**ARM repeat superfamily protein (ZEAMMB73_Zm00001d051839), Zea mays**

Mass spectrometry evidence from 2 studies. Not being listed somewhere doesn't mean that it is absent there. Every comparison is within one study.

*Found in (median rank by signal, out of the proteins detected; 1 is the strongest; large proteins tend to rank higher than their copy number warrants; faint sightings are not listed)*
embryo	#480 of 1400 (1 study)

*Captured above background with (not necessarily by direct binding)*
BAM1D-TurboID pull-down vs LTI6A-TurboID control pull-down — streptavidin pull-downs from shoot apices of maize plants treated with biotin — quantified only in BAM1D-Turbo (n=3)
BAM1D-TurboID pull-down vs non-transgenic pull-down — streptavidin pull-downs from shoot apices of maize plants treated with biotin vs streptavidin pull-downs from shoot apices of maize non-transgenic plants treated with biotin — quantified only in BAM1D-Turbo (n=3)